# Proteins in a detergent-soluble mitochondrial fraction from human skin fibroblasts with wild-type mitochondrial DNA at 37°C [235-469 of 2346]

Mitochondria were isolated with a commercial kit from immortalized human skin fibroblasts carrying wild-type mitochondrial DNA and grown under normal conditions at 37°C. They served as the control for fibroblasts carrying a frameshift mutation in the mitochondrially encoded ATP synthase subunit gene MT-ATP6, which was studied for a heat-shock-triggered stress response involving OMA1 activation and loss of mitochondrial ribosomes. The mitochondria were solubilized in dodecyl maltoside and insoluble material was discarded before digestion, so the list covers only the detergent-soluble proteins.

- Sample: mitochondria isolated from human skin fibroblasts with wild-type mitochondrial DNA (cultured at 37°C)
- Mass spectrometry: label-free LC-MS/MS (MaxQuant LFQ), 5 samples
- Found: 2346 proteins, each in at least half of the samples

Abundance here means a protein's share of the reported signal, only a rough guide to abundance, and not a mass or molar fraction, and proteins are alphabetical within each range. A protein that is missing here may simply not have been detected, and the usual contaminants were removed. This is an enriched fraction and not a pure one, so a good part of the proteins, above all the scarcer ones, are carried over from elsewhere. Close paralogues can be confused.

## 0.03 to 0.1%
- ACAA1 3-ketoacyl-CoA thiolase, peroxisomal [P09110]
- ACAD9 Complex I assembly factor ACAD9, mitochondrial [Q9H845]
- ACOT9 Acyl-coenzyme A thioesterase 9, mitochondrial [Q9Y305]
- ACSL4 Long-chain-fatty-acid--CoA ligase 4 [O60488]
- AGK Acylglycerol kinase, mitochondrial [Q53H12]
- AGPS Alkyldihydroxyacetonephosphate synthase, peroxisomal [O00116]
- AK2 Adenylate kinase 2, mitochondrial [P54819]
- AK3 GTP:AMP phosphotransferase AK3, mitochondrial [Q9UIJ7]
- ALDH4A1 Delta-1-pyrroline-5-carboxylate dehydrogenase, mitochondrial [P30038]
- ANXA6 Annexin A6 [P08133]
- AP2A1 AP-2 complex subunit alpha-1 [O95782]
- AP2B1 AP-2 complex subunit beta [P63010]
- ASPH Aspartyl/asparaginyl beta-hydroxylase [Q12797]
- ATAD3A ATPase family AAA domain-containing protein 3A [Q9NVI7]
- ATP1B3 Sodium/potassium-transporting ATPase subunit beta-3 [P54709]
- B2M Beta-2-microglobulin [P61769]
- BASP1 Brain acid soluble protein 1 [P80723]
- BCLAF1 Bcl-2-associated transcription factor 1 [Q9NYF8]
- BSG Basigin [P35613]
- CAPZA1 F-actin-capping protein subunit alpha-1 [P52907]
- CAV1 Caveolin-1 [Q03135]
- CAVIN3 Caveolae-associated protein 3 [Q969G5]
- CCDC47 PAT complex subunit CCDC47 [Q96A33]
- CD99 CD99 antigen [P14209]
- CLPX ATP-dependent clpX-like chaperone, mitochondrial [O76031]
- COL12A1 Collagen alpha-1(XII) chain [Q99715]
- COL3A1 Collagen alpha-1(III) chain [P02461]
- COLGALT1 Procollagen galactosyltransferase 1 [Q8NBJ5]
- COMT Catechol O-methyltransferase [P21964]
- COX5B Cytochrome c oxidase subunit 5B, mitochondrial [P10606]
- CPOX Oxygen-dependent coproporphyrinogen-III oxidase, mitochondrial [P36551]
- CRYZ Quinone oxidoreductase [Q08257]
- CTSB Cathepsin B [P07858]
- CYCS Cytochrome c [P99999]
- DAP3 Small ribosomal subunit protein mS29 [P51398]
- DDX1 ATP-dependent RNA helicase DDX1 [Q92499]
- DDX39B Spliceosome RNA helicase DDX39B [Q13838]
- DHRS4 Dehydrogenase/reductase SDR family member 4 [Q9BTZ2]
- DNAJB11 DnaJ homolog subfamily B member 11 [Q9UBS4]
- ECM1 Extracellular matrix protein 1 [Q16610]
- EEF1D Elongation factor 1-delta [P29692]
- EEF1G Elongation factor 1-gamma [P26641]
- EEF2 Elongation factor 2 [P13639]
- ENG Endoglin [P17813]
- EPHX1 Epoxide hydrolase 1 [P07099]
- ERLEC1 Endoplasmic reticulum lectin 1 [Q96DZ1]
- ERLIN2 Erlin-2 [O94905]
- ERP29 Endoplasmic reticulum resident protein 29 [P30040]
- FAF2 FAS-associated factor 2 [Q96CS3]
- FBN1 Fibrillin-1 [P35555]
- FECH Ferrochelatase, mitochondrial [P22830]
- FKBP8 Peptidyl-prolyl cis-trans isomerase FKBP8 [Q14318]
- FKBP9 Peptidyl-prolyl cis-trans isomerase FKBP9 [O95302]
- FLOT1 Flotillin-1 [O75955]
- FSTL1 Follistatin-related protein 1 [Q12841]
- FUBP1 Far upstream element-binding protein 1 [Q96AE4]
- GALNT2 Polypeptide N-acetylgalactosaminyltransferase 2 [Q10471]
- GATD3 Glutamine amidotransferase-like class 1 domain-containing protein 3, mitochondrial [P0DPI2]
- GBA1 Lysosomal acid glucosylceramidase [P04062]
- GFM1 Elongation factor G, mitochondrial [Q96RP9]
- GNAI2 Guanine nucleotide-binding protein G(i) subunit alpha-2 [P04899]
- GOLGB1 Golgin subfamily B member 1 [Q14789]
- GPX8 Probable glutathione peroxidase 8 [Q8TED1]
- GSN Gelsolin [P06396]
- GSTK1 Glutathione S-transferase kappa 1 [Q9Y2Q3]
- H1-4 Histone H1.4 [P10412]
- HCCS Holocytochrome c-type synthase [P53701]
- HDLBP Vigilin [Q00341]
- HIBADH 3-hydroxyisobutyrate dehydrogenase, mitochondrial [P31937]
- HIBCH 3-hydroxyisobutyryl-CoA hydrolase, mitochondrial [Q6NVY1]
- HINT2 Adenosine 5'-monophosphoramidase HINT2 [Q9BX68]
- HK1 Hexokinase-1 [P19367]
- HMGCL Hydroxymethylglutaryl-CoA lyase, mitochondrial [P35914]
- HNRNPA3 Heterogeneous nuclear ribonucleoprotein A3 [P51991]
- HNRNPC Heterogeneous nuclear ribonucleoproteins C1/C2 [P07910]
- HNRNPD Heterogeneous nuclear ribonucleoprotein D0 [Q14103]
- HNRNPL Heterogeneous nuclear ribonucleoprotein L [P14866]
- HNRNPM Heterogeneous nuclear ribonucleoprotein M [P52272]
- IARS2 Isoleucine--tRNA ligase, mitochondrial [Q9NSE4]
- IDH3B Isocitrate dehydrogenase [NAD] subunit beta, mitochondrial [O43837]
- IDH3G Isocitrate dehydrogenase [NAD] subunit gamma, mitochondrial [P51553]
- IGFBP7 Insulin-like growth factor-binding protein 7 [Q16270]
- IMPDH2 Inosine-5'-monophosphate dehydrogenase 2 [P12268]
- IPO5 Importin-5 [O00410]
- IQGAP1 Ras GTPase-activating-like protein IQGAP1 [P46940]
- IVD Isovaleryl-CoA dehydrogenase, mitochondrial [P26440]
- KRT7 Keratin, type II cytoskeletal 7 [P08729]
- LAMB2 Laminin subunit beta-2 [P55268]
- LAP3 Cytosol aminopeptidase [P28838]
- LDHA L-lactate dehydrogenase A chain [P00338]
- LETM1 Mitochondrial proton/calcium exchanger protein [O95202]
- LMNB1 Lamin-B1 [P20700]
- LMNB2 Lamin-B2 [Q03252]
- LOX Protein-lysine 6-oxidase [P28300]
- LRRC15 Leucine-rich repeat-containing protein 15 [Q8TF66]
- MCCC2 Methylcrotonoyl-CoA carboxylase beta chain, mitochondrial [Q9HCC0]
- MOXD1 DBH-like monooxygenase protein 1 [Q6UVY6]
- MRC2 C-type mannose receptor 2 [Q9UBG0]
- MRPL13 Large ribosomal subunit protein uL13m [Q9BYD1]
- MRPL15 Large ribosomal subunit protein uL15m [Q9P015]
- MRPL24 Large ribosomal subunit protein uL24m [Q96A35]
- MRPL4 Large ribosomal subunit protein uL4m [Q9BYD3]
- MRPS22 Small ribosomal subunit protein mS22 [P82650]
- MYO1C Unconventional myosin-Ic [O00159]
- NCEH1 Neutral cholesterol ester hydrolase 1 [Q6PIU2]
- NCL Nucleolin [P19338]
- NCLN BOS complex subunit NCLN [Q969V3]
- NDUFA8 NADH dehydrogenase [ubiquinone] 1 alpha subcomplex subunit 8 [P51970]
- NDUFA9 NADH dehydrogenase [ubiquinone] 1 alpha subcomplex subunit 9, mitochondrial [Q16795]
- NDUFS4 NADH dehydrogenase [ubiquinone] iron-sulfur protein 4, mitochondrial [O43181]
- NDUFV2 NADH dehydrogenase [ubiquinone] flavoprotein 2, mitochondrial [P19404]
- NIPSNAP1 Protein NipSnap homolog 1 [Q9BPW8]
- NIPSNAP3A Protein NipSnap homolog 3A [Q9UFN0]
- NNT NAD(P) transhydrogenase, mitochondrial [Q13423]
- NPM1 Nucleophosmin [P06748]
- NPTN Neuroplastin [Q9Y639]
- NSF Vesicle-fusing ATPase [P46459]
- NUMA1 Nuclear mitotic apparatus protein 1 [Q14980]
- OCIAD1 OCIA domain-containing protein 1 [Q9NX40]
- OPA1 Dynamin-like GTPase OPA1, mitochondrial [E5KLJ9]
- P3H1 Prolyl 3-hydroxylase 1 [Q32P28]
- PA2G4 Proliferation-associated protein 2G4 [Q9UQ80]
- PALM2AKAP2 PALM2-AKAP2 fusion protein [Q9Y2D5]
- PCBP1 Poly(rC)-binding protein 1 [Q15365]
- PGK1 Phosphoglycerate kinase 1 [P00558]
- PGRMC1 Membrane-associated progesterone receptor component 1 [O00264]
- PLIN3 Perilipin-3 [O60664]
- PLOD3 Multifunctional procollagen lysine hydroxylase and glycosyltransferase LH3 [O60568]
- PLXNB2 Plexin-B2 [O15031]
- PMPCA Mitochondrial-processing peptidase subunit alpha [Q10713]
- PMPCB Mitochondrial-processing peptidase subunit beta [O75439]
- PNPT1 Polyribonucleotide nucleotidyltransferase 1, mitochondrial [Q8TCS8]
- POGLUT3 Protein O-glucosyltransferase 3 [Q7Z4H8]
- POLDIP2 Polymerase delta-interacting protein 2 [Q9Y2S7]
- PPA2 Inorganic pyrophosphatase 2, mitochondrial [Q9H2U2]
- PPIA Peptidyl-prolyl cis-trans isomerase A [P62937]
- PPIF Peptidyl-prolyl cis-trans isomerase F, mitochondrial [P30405]
- PRDX1 Peroxiredoxin-1 [Q06830]
- PTBP1 Polypyrimidine tract-binding protein 1 [P26599]
- RAB10 Ras-related protein Rab-10 [P61026]
- RAB2A Ras-related protein Rab-2A [P61019]
- RAB7A Ras-related protein Rab-7a [P51149]
- RBM3 RNA-binding protein 3 [P98179]
- RESF1 Retroelement silencing factor 1 [Q9HCM1]
- RPL13 Large ribosomal subunit protein eL13 [P26373]
- RPL17 Large ribosomal subunit protein uL22 [P18621]
- RPL23 Large ribosomal subunit protein uL14 [P62829]
- RPL3 Large ribosomal subunit protein uL3 [P39023]
- RPL4 Large ribosomal subunit protein uL4 [P36578]
- RPL5 Large ribosomal subunit protein uL18 [P46777]
- RPL7 Large ribosomal subunit protein uL30 [P18124]
- RPL7A Large ribosomal subunit protein eL8 [P62424]
- RPS12 Small ribosomal subunit protein eS12 [P25398]
- RTCB RNA-splicing ligase RtcB homolog [Q9Y3I0]
- SCARB2 Lysosome membrane protein 2 [Q14108]
- SEC61A1 Protein transport protein Sec61 subunit alpha isoform 1 [P61619]
- SEC63 Translocation protein SEC63 homolog [Q9UGP8]
- SEMA7A Semaphorin-7A [O75326]
- SERPINE2 Glia-derived nexin [P07093]
- SF3A3 Splicing factor 3A subunit 3 [Q12874]
- SF3B2 Splicing factor 3B subunit 2 [Q13435]
- SFXN1 Sideroflexin-1 [Q9H9B4]
- SFXN3 Sideroflexin-3 [Q9BWM7]
- SLC25A1 Tricarboxylate transport protein, mitochondrial [P53007]
- SLC25A11 Mitochondrial 2-oxoglutarate/malate carrier protein [Q02978]
- SLC25A13 Electrogenic aspartate/glutamate antiporter SLC25A13, mitochondrial [Q9UJS0]
- SPARC SPARC [P09486]
- SSR1 Translocon-associated protein subunit alpha [P43307]
- SSR4 Translocon-associated protein subunit delta [P51571]
- STT3A Dolichyl-diphosphooligosaccharide--protein glycosyltransferase subunit STT3A [P46977]
- SUCLA2 Succinate--CoA ligase [ADP-forming] subunit beta, mitochondrial [Q9P2R7]
- SUCLG2 Succinate--CoA ligase [GDP-forming] subunit beta, mitochondrial [Q96I99]
- SYNCRIP Heterogeneous nuclear ribonucleoprotein Q [O60506]
- SYNPO2 Synaptopodin-2 [Q9UMS6]
- TACO1 Translational activator of cytochrome c oxidase 1 [Q9BSH4]
- TARDBP TAR DNA-binding protein 43 [Q13148]
- TFRC Transferrin receptor protein 1 [P02786]
- THBS1 Thrombospondin-1 [P07996]
- TIMM44 Mitochondrial import inner membrane translocase subunit TIM44 [O43615]
- TM9SF3 Transmembrane 9 superfamily member 3 [Q9HD45]
- TMED10 Transmembrane emp24 domain-containing protein 10 [P49755]
- TMED2 Transmembrane emp24 domain-containing protein 2 [Q15363]
- TMED7 Transmembrane emp24 domain-containing protein 7 [Q9Y3B3]
- TMED9 Transmembrane emp24 domain-containing protein 9 [Q9BVK6]
- TMEM214 Transmembrane protein 214 [Q6NUQ4]
- TMPO Lamina-associated polypeptide 2, isoform alpha [P42166]
- TMX3 Protein disulfide-isomerase TMX3 [Q96JJ7]
- TNC Tenascin [P24821]
- TOMM40 Mitochondrial import receptor subunit TOM40 homolog [O96008]
- TPD52L2 Tumor protein D54 [O43399]
- TRAP1 Heat shock protein 75 kDa, mitochondrial [Q12931]
- TRIP11 Thyroid receptor-interacting protein 11 [Q15643]
- TSFM Elongation factor Ts, mitochondrial [P43897]
- UGGT1 UDP-glucose:glycoprotein glucosyltransferase 1 [Q9NYU2]
- VAPA Vesicle-associated membrane protein-associated protein A [Q9P0L0]
- VASN Vasorin [Q6EMK4]
- VAT1 Synaptic vesicle membrane protein VAT-1 homolog [Q99536]
- VDAC3 Non-selective voltage-gated ion channel VDAC3 [Q9Y277]

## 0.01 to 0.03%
- ABHD10 Palmitoyl-protein thioesterase ABHD10, mitochondrial [Q9NUJ1]
- ACOT2 Acyl-coenzyme A thioesterase 2, mitochondrial [P49753]
- ALDH2 Aldehyde dehydrogenase, mitochondrial [P05091]
- ALDH6A1 Methylmalonate-semialdehyde/malonate-semialdehyde dehydrogenase [acylating], mitochondrial [Q02252]
- ATP5IF1 ATPase inhibitor, mitochondrial [Q9UII2]
- ATP5PD ATP synthase peripheral stalk subunit d, mitochondrial [O75947]
- BAG2 BAG family molecular chaperone regulator 2 [O95816]
- CHCHD2/CHCHD2P9 Coiled-coil-helix-coiled-coil-helix domain-containing protein 2 [Q9Y6H1]
- CTNNB1 Catenin beta-1 [P35222]
- CYB5R1 NADH-cytochrome b5 reductase 1 [Q9UHQ9]
- DAG1 Dystroglycan 1 [Q14118]
- EMC1 ER membrane protein complex subunit 1 [Q8N766]
- ERLIN1 Erlin-1 [O75477]
- FKBP11 Peptidyl-prolyl cis-trans isomerase FKBP11 [Q9NYL4]
- HLA-B HLA class I histocompatibility antigen, B alpha chain [P01889]
- HMGB1/HMGB1P1 High mobility group protein B1 [P09429]
- HNRNPH1 Heterogeneous nuclear ribonucleoprotein H [P31943]
- KPNB1 Importin subunit beta-1 [Q14974]
- MRPL45 Large ribosomal subunit protein mL45 [Q9BRJ2]
- MYL6 Myosin light polypeptide 6 [P60660]
- NDUFS2 NADH dehydrogenase [ubiquinone] iron-sulfur protein 2, mitochondrial [O75306]
- NSDHL Sterol-4-alpha-carboxylate 3-dehydrogenase, decarboxylating [Q15738]
- PABPC1/PABPC3 Polyadenylate-binding protein 1 [P11940]
- PON2 Serum paraoxonase/arylesterase 2 [Q15165]
- PRPS1 Ribose-phosphate pyrophosphokinase 1 [P60891]
- PTK7 Inactive tyrosine-protein kinase 7 [Q13308]
- RAB5C Ras-related protein Rab-5C [P51148]
- RAN GTP-binding nuclear protein Ran [P62826]
- RPL14 Large ribosomal subunit protein eL14 [P50914]
- RPL22 Large ribosomal subunit protein eL22 [P35268]
- RPL6 Large ribosomal subunit protein eL6 [Q02878]
- SEPTIN11 Septin-11 [Q9NVA2]
- SF3A2 Splicing factor 3A subunit 2 [Q15428]
- SFPQ Splicing factor, proline- and glutamine-rich [P23246]
- STOM Stomatin [P27105]
- TOR1AIP1 Torsin-1A-interacting protein 1 [Q5JTV8]
- UGDH UDP-glucose 6-dehydrogenase [O60701]